Homo sapiens SEMA4F, Semaphorin-4F [O95754]

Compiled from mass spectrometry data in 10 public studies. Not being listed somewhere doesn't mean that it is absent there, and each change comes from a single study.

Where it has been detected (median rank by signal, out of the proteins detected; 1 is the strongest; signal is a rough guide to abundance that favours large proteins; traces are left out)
• SH-SY5Y cells; no. 5200 of 8400 (1 study)

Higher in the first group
• human HEK293T cells | chronic heat stress 39 °C for 4 days vs 37 °C, wild type | 1.6x (n=3)
• human HEK293T cells | chronic heat stress 39 °C for 4 days vs 37 °C, Hsp90α knockout | 1.6x (n=3)
• human hiPSC-derived Ngn2-induced neurons vs human hiPSCs | Ngn2-induced neurons (18 days) vs hiPSCs | 11x (n=2)
• H9 human embryonic stem cells differentiating into induced neurons by NGN2 induction | day 1 vs day 0 of neuronal differentiation | 2.2x (n=2)
• H9 human embryonic stem cells differentiating into induced neurons by NGN2 induction | day 2 vs day 0 of neuronal differentiation | 3.4x (n=2)
• H9 human embryonic stem cells differentiating into induced neurons by NGN2 induction | day 4 vs day 0 of neuronal differentiation | 3.2x (n=2)
• H9 human embryonic stem cells differentiating into induced neurons by NGN2 induction | day 6 vs day 0 of neuronal differentiation | 4.3x (n=2); this study has 3 more such comparisons
• human iPSC-derived cells carrying doxycycline-inducible NGN2, cultured feeder-free | day 14 of neuronal induction vs undifferentiated iPSCs | quantified only in Day 14 neurons (n=3)
• human KOLF2.1J iPSCs differentiated into neurons in culture | day 21 of neuronal differentiation vs undifferentiated iPSCs | quantified only in day 21 (n=5)
• human NCI-H1944 lung adenocarcinoma cells | IFN-γ (48 h) vs no IFN-γ, both with negative control siRNA | 1.5x (n=3)

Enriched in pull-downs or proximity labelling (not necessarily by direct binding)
• GFP-Trap pull-downs from human HEK293 cells overexpressing EGFP-tagged constructs | EGFP-MAST1 truncation mast168 pull-down vs EGFP alone | quantified only in MAST1 trunc 168 (n=3)
• streptavidin pull-downs from ER membrane fractions of human HEK293T cells treated with oleic acid | TurboID-TMEM120A vs TurboID-NES | 7.3x (n=3)

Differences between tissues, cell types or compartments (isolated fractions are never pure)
• Homo sapiens A549 cells | late vs early endosomes, infected without amphotericin B | 2.4x lower (n=3)